FRA10AC1 (Protein FRA10AC1), Homo sapiens

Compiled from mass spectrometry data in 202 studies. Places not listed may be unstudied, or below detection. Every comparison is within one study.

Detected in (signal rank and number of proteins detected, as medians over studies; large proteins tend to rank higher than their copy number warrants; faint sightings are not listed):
* GSC456 glioblastoma stem cells	rank 2400 of 7000 (1 study)
* HaCaT cells (Homo sapiens with Human alphaherpesvirus 1)	rank 2500 of 5800 (1 study)
* NCI-H2030 cells	rank 2700 of 6200 (1 study)
* T-ALL cells	rank 3100 of 7500 (1 study)
* Flp-In 293 cells	rank 3200 of 7700 (1 study)
* HD-MB03 cells	rank 2500 of 4300 (2 studies, 2100 to 2900)
* HEK293 Flp-In cells	rank 3700 of 8400 (1 study)
* KBM-7 cells	rank 3500 of 7500 (1 study)
* RC-K8 cells	rank 3600 of 7800 (1 study)
* Kasumi-1 cells	rank 2700 of 4300 (2 studies, 2300 to 3100)
* IMR-90 cells	rank 3600 of 7500 (1 study)
* COR-L24 cells	rank 3800 of 8500 (1 study)
* pancreatic cancer cells	rank 3500 of 7000 (2 studies, 3400 to 3600)
* HT-1080 cells	rank 3800 of 8200 (3 studies, 250 to 4300)
* U937 cells	rank 3700 of 7300 (1 study)
* Hs 578T cells	rank 3200 of 5500 (1 study)
* GP2d cells	rank 3500 of 6200 (1 study)
* Ramos cells	rank 3600 of 6800 (1 study)
* foreskin fibroblasts	rank 4200 of 9000 (1 study)
* lymphoma cell lines	rank 4300 of 9100 (1 study)
* Ishikawa cells	rank 3700 of 6800 (1 study)
* RKO cells	rank 3800 of 7200 (2 studies, 2400 to 5200)
* NALM-6 cells	rank 4000 of 8100 (1 study)
* 143B cells	rank 3000 of 4500 (1 study)
* PANC-1 cells	rank 4200 of 8400 (3 studies, 4000 to 5400)
* HCT116 cells	rank 3800 of 7000 (12 studies, middle half 3500 to 4100)
* LS180 cells	rank 4900 of 11000 (1 study)
* A673 cells	rank 3800 of 6300 (1 study)
* A431 cells	rank 4200 of 8000 (2 studies)
* A375 cells	rank 4200 of 8000 (3 studies, 3900 to 4400)
* PSN1 cells	rank 4500 of 8900 (1 study)
* T47D cells	rank 3800 of 6400 (2 studies, 3600 to 4100)
* MIA PaCa-2 cells	rank 4000 of 6900 (4 studies, 3800 to 5400)
* 293T cells	rank 4200 of 7600 (1 study)
* U2OS cells	rank 4300 of 8000 (5 studies, 3800 to 6000)
* 293T cells (Homo sapiens with Severe acute respiratory syndrome coronavirus 2)	rank 4200 of 7600 (1 study)
* MDA-MB-231 cells	rank 4200 of 7700 (7 studies, 2600 to 6400)
* Ewing sarcoma xenograft tumors (Homo sapiens with Mus musculus)	rank 3600 of 5600 (1 study)
* HepG2 cells	rank 4400 of 8200 (3 studies, 3600 to 5300)
* HEK293T cells	rank 4200 of 7200 (14 studies, middle half 3200 to 4700)
* HAP1 cells	rank 4200 of 7400 (6 studies, 2400 to 5900)
* EA.hy926 cells	rank 4400 of 7900 (2 studies, 4100 to 4600)
* SUM159PT cells	rank 3900 of 6400 (3 studies, 3200 to 4800)
* K562 cells	rank 4100 of 6700 (10 studies, middle half 3800 to 4600)
* HEK293 cells	rank 4200 of 7200 (21 studies, middle half 3500 to 4500)
* embryonic stem cells	rank 4500 of 8100 (4 studies, 3700 to 5000)
* cerebral organoids	rank 3900 of 6100 (1 study)
* NCI-H1975 cells	rank 4500 of 7900 (1 study)
* LPS141 cells	rank 4100 of 6600 (1 study)
* MDA-MB-468 cells	rank 5200 of 11000 (1 study)
* MM.1S cells	rank 4400 of 7600 (2 studies, 4300 to 4600)
* iPSC-derived endothelial cells	rank 4200 of 6700 (1 study)
* colon cancer cells	rank 4000 of 6100 (1 study)
* A549 cells	rank 4600 of 8000 (8 studies, middle half 4100 to 5700)
* telencephalic organoids	rank 3900 of 5900 (1 study)
* SK-MEL-2 cells	rank 4200 of 6600 (1 study)
* T-REx-293 cells	rank 4900 of 8900 (1 study)
* embryoid bodies	rank 4400 of 7200 (1 study)
* BLM cells	rank 4600 of 7700 (1 study)
* DAOY cells	rank 4300 of 7000 (1 study)
* NCI-H929 cells	rank 4800 of 8500 (1 study)
* OPM-2 cells	rank 4700 of 8100 (1 study)
* 22Rv1 cells	rank 4500 of 7300 (1 study)
* DLD-1 cells	rank 4900 of 8900 (3 studies, 2100 to 5700)
* VL-17A cells	rank 4100 of 6100 (1 study)
* TEX cells	rank 4300 of 6800 (1 study)
* A549-ACE2 cells	rank 4200 of 6300 (1 study)
* SK-MEL-147 cells	rank 4700 of 8000 (1 study)
* Jurkat cells	rank 4700 of 7600 (4 studies, 3800 to 5800)
* MCF-7 cells	rank 4600 of 7400 (8 studies, middle half 4100 to 5000)
* OECM-1 cells	rank 4400 of 6700 (1 study)
* BT-549 cells	rank 4500 of 7000 (1 study)
* fibroblasts (Homo sapiens with Murine respirovirus)	rank 4600 of 7300 (1 study)
* A549-ACE2 cells (Homo sapiens with Severe acute respiratory syndrome coronavirus 2)	rank 4300 of 6300 (1 study)
* fibroblasts	rank 4600 of 7300 (1 study)
* Caco-2 cells	rank 4600 of 7400 (1 study)
* LNCaP AI cells	rank 4400 of 6700 (1 study)
* cervical squamous cell carcinoma cells	rank 4300 of 6300 (1 study)
* SW620 cells	rank 4600 of 7200 (1 study)
* hTERT RPE-1 cells	rank 4600 of 7100 (1 study)
* colorectal tumor	rank 5400 of 10000 (1 study)
* Caco-2 cells (Homo sapiens with Severe acute respiratory syndrome coronavirus 2)	rank 4700 of 7400 (1 study)
* ovarian clear cell carcinoma cells	rank 4300 of 6100 (1 study)
* ARPE-19 cells	rank 5000 of 8300 (1 study)
* LP-1 cells	rank 5000 of 8100 (1 study)
* Huh7 cells (Homo sapiens with Severe acute respiratory syndrome coronavirus 2)	rank 4800 of 7600 (1 study)
* QBI-293 cells	rank 4700 of 7000 (1 study)
* Flp-In T-REx 293 cells	rank 5100 of 8300 (1 study)
* HUVEC	rank 4900 of 7700 (2 studies, 3600 to 6200)
* Huh7 cells	rank 4900 of 7600 (5 studies, 4400 to 6200)
* PC-3 cells	rank 5200 of 8300 (2 studies, 4100 to 6200)
* cancer cell lines	rank 4900 of 7300 (1 study)
* NCI-H1568 cells	rank 4900 of 7200 (1 study)
* SW1463 cells	rank 5300 of 8600 (1 study)
* SNU-C5 cells	rank 5100 of 8000 (1 study)
* SH-SY5Y cells	rank 5600 of 9400 (4 studies, 4400 to 6200)
* HT-29 cells	rank 5000 of 7500 (3 studies, 4500 to 6200)
* induced pluripotent stem cells	rank 5100 of 7700 (4 studies, 4500 to 6100)
* urothelial cells	rank 5000 of 7500 (1 study)
* prostate cancer cells	rank 5700 of 9600 (1 study)
* urothelial cells (Homo sapiens with BK polyomavirus)	rank 5100 of 7500 (1 study)
* MD55A3 cells	rank 5100 of 7700 (1 study)
* mobilized peripheral blood CD34+ cells	rank 5400 of 8300 (1 study)
* SNU-C5 cells (Homo sapiens with Escherichia coli)	rank 5700 of 9100 (1 study)
* HaCaT cells	rank 5500 of 8400 (3 studies, 2600 to 5800)
* SW480 cells	rank 5400 of 7900 (3 studies, 3600 to 5900)
* iPSC-derived neuronal cells	rank 5300 of 7600 (1 study)
* NCI-H660 cells	rank 5900 of 9500 (1 study)
* SEM cells	rank 5500 of 8100 (1 study)
* KYSE-270 cells	rank 5600 of 8300 (1 study)
* A549 cells (Homo sapiens with Influenza A virus)	rank 5800 of 8800 (2 studies, 5600 to 6100)
* Mast97 cells	rank 5900 of 8700 (1 study)
* KCNR cells	rank 5900 of 8700 (1 study)
* trophectoderm-like cells	rank 5900 of 8600 (1 study)
* JJN-3 cells	rank 5900 of 8400 (1 study)
* LNCaP cells	rank 6100 of 8800 (1 study)
* 1321N1 cells	rank 6800 of 11000 (1 study)
* Merkel cell carcinoma xenograft tumor (Homo sapiens with Mus musculus)	rank 7000 of 11000 (1 study)
* SK-MEL-28 cells	rank 7200 of 11000 (1 study)

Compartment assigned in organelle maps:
* nucleus	U2OS cells, NCI-H1568 cells, NCI-H1975 cells, NCI-H2009 cells, Flp-In 293 cells, HEK293 cells

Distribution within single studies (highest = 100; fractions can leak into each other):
* T47D cells 100, SUM149PT cells 78, MDA-MB-157 cells 78, CAL-51 cells 75, down to BT-20 cells 33
* RKO cells 100, induced pluripotent stem cells 48, HT-29 cells 37
* HPB-ALL cells 100, REH cells 81, BE-13 cells 80, PEER cells 77, down to Kasumi-10 cells 31
* COR-L24 cells 100, KYSE-270 cells 26, SU.86.86 cells 19, TT cells 13
* SNU-182 cells 100, HLF cells 86, HuH-6 cells 83, HLE cells 82, down to Huh7 cells 21
* NCI-H2030 cells 100, LPS141 cells 85, K562 cells 74, A431 cells 73, down to SK-MEL-2 cells 43
* SNU-182 cells 100, HLF cells 86, Huh-6 cells 83, HLE cells 82, down to Huh7 cells 21
* fractions of HEK293T cells: REEP5-positive ER membrane vesicles 100, whole 66, microsomes 58

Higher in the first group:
* 5 µM FRB44 vs untreated — patient-derived GNS166 glioma stem cells cultured as adherent neural stem cell cultures — 2-fold (n=4)
* 5 µM FRB56 vs untreated — patient-derived GNS166 glioma stem cells cultured as adherent neural stem cell cultures — 2.3-fold (n=4)
* day 2 vs day 0 of neuronal differentiation — H9 human embryonic stem cells differentiating into induced neurons by NGN2 induction — 1.5-fold (n=2)
* day 4 vs day 0 of neuronal differentiation — H9 human embryonic stem cells differentiating into induced neurons by NGN2 induction — 1.9-fold (n=2)
* day 6 vs day 0 of neuronal differentiation — H9 human embryonic stem cells differentiating into induced neurons by NGN2 induction — 1.6-fold (n=2)
* day 8 vs day 0 of neuronal differentiation — H9 human embryonic stem cells differentiating into induced neurons by NGN2 induction — 1.5-fold (n=2); this study has 2 more such comparisons
* iPSC 201B7 vs parental dermal fibroblasts — human induced pluripotent stem cells 201B7 vs human dermal fibroblasts HDF1388 in culture — 1.7-fold (n=3)
* day 4 of differentiation vs day 0 iPSCs — human Ff-I01 iPSCs differentiated into hepatocyte-like cells in 2D culture — 1.8-fold (n=2)
* chronic BRAF-inhibitor resistant vs parental, both DMSO-treated — human K029A melanoma cells — 1.6-fold (n=3)
* large cell neuroendocrine carcinoma vs adenocarcinoma — early-stage non-small cell lung cancer tumours — 1.3-fold (n=10)
* CPSF6 knockdown vs non-silencing control, both at 37 °C — human U-2 OS osteosarcoma cells — quantified only in CPSF6 KD 37 °C (n=4)
* CPSF6 knockdown vs non-silencing control, both at 39 °C — human U-2 OS osteosarcoma cells — quantified only in CPSF6 KD 39 °C (n=4)
* TBXT-inhibiting DARPin D4 vs control DARPin E3_5, both with non-targeting sgRNA — human UM-Chor1 chordoma cells expressing Cas9 — 1.6-fold (n=3)

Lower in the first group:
* 22Rv1 prostate cancer cells vs benign RWPE-1 cells, both in MEM — human 22Rv1 prostate cancer cells vs human RWPE-1 benign prostate epithelial cells — 2.2-fold (n=3)
* FBL knockdown vs scrambled control, 96 h — cultured human cells — 1.4-fold (n=3)
* Torin2 (24 h) vs DMSO — human HMC3 microglial cells — 1.7-fold (n=3)
* Inflachromene (5 days) vs untreated — proliferative early-passage human IMR90 lung fibroblasts — 1.6-fold (n=3)
* day 14 of neuronal induction vs undifferentiated iPSCs — human iPSC-derived cells carrying doxycycline-inducible NGN2, cultured feeder-free — 1.6-fold (n=3)
* day 10 of neuronal differentiation vs undifferentiated iPSCs — human KOLF2.1J iPSCs differentiated into neurons in culture — 2-fold (n=5)
* day 14 of neuronal differentiation vs undifferentiated iPSCs — human KOLF2.1J iPSCs differentiated into neurons in culture — 2.7-fold (n=5)
* day 21 of neuronal differentiation vs undifferentiated iPSCs — human KOLF2.1J iPSCs differentiated into neurons in culture — 3.5-fold (n=5)
* heat shock (0 h recovery) vs mock shock — NP-40-soluble proteins of human K562 cells — 1.5-fold (n=3)
* heat shock (1 h recovery) vs mock shock — NP-40-soluble proteins of human K562 cells — 1.4-fold (n=3)
* LNCaP prostate cancer cells vs benign RWPE-1 cells, both in MEM — human LNCaP prostate cancer cells vs human RWPE-1 benign prostate epithelial cells — 2-fold (n=3)
* tamoxifen-resistant (TAMR) vs parental, both serum-starved and unstimulated — human MCF7 breast cancer cells — 2.1-fold (n=3)
* tamoxifen-resistant (TAMR) cells with 4-hydroxytamoxifen vs parental cells in normal medium — human MCF7 breast cancer cells — 2-fold (n=3)
* palbociclib (7 days) vs DMSO, in serum-containing medium — human MDA-MB-231 breast cancer cells — 2.3-fold (n=2)
* palbociclib (7 days) vs DMSO, serum-free medium for the last 24 h — human MDA-MB-231 breast cancer cells — 2.1-fold (n=3)
* 5 uM brequinar (24 h) vs DMSO — human PaTu-8988T pancreatic cancer cells — 1.4-fold (n=3)
* PC3 prostate cancer cells vs benign RWPE-1 cells, both in MEM — human PC3 prostate cancer cells vs human RWPE-1 benign prostate epithelial cells — 3.3-fold (n=3)
* compound T (48 h) vs DMSO — human PC3 cells — 1.5-fold (n=3)
* day 3 vs day 0 of neuronal induction, 2D culture — human ReNcell neural stem cells differentiated into neurons — 1.5-fold (n=2)
* day 18 vs day 0 of neuronal induction, 2D culture — human ReNcell neural stem cells differentiated into neurons — 1.7-fold (n=2)
* day 3 vs day 0 of neuronal induction, 3D culture — human ReNcell neural stem cells differentiated into neurons — 1.5-fold (n=2)
* day 18 vs day 0 of neuronal induction, 3D culture — human ReNcell neural stem cells differentiated into neurons — 1.4-fold (n=2)
* acidic pH 6.4 vs pH 7.4, both in hypoxia — human SW1222 colorectal cancer cells — 1.6-fold (n=3)
* SW620 vs SW480 cells — human SW620 colorectal adenocarcinoma cells vs human SW480 colorectal adenocarcinoma cells — 1.3-fold (n=3)

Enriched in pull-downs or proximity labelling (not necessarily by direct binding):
* EHMT2-BirA*Flag pull-down vs BirA*Flag alone — streptavidin pull-downs from human HEK293 cells — quantified only in EHMT2 BioID (n=3)
* anti-PCGF6 pull-down vs rabbit IgG, DMSO-treated cells — RIME pull-downs from human OCI-Ly7 lymphoma cells — 2.8-fold (n=4)

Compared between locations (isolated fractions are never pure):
* nuclear fraction vs cytoplasmic fraction — Homo sapiens HEK293F cells — 3.5-fold higher (n=4)
* HUVECs vs iPSCs — Homo sapiens — 2.4-fold higher (n=3)
* nucleus vs whole cell input — human neural stem cells — 1.5-fold higher (n=4)
* nucleus vs cytosol — human neural stem cells — 1.6-fold higher (n=4)
* RKO cells vs iPSCs — Homo sapiens — 2-fold higher (n=3)

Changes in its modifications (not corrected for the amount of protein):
* K36 acetylation (Q70Z53): KANSL2 knockout vs wild type — human JJN3 multiple myeloma cells — 1.3-fold lower (n=4)
* S252 phosphorylation (Q70Z53): 30 min anti-IgM stimulation vs unstimulated, both with DMSO solvent — human BL-2 Burkitt lymphoma cells — 3.8-fold higher (n=2)
* S278 phosphorylation (Q70Z53): LB-100 (4 µM, 12 h) vs untreated — human SW-480 colorectal adenocarcinoma cells — 1.6-fold lower (n=4)
* S9 and/or S12 phosphorylation (Q70Z53): differentiated adipocytes (solvent) vs preadipocytes — differentiated human SGBS adipocytes at day 12 vs human SGBS preadipocytes — 2-fold lower (n=4)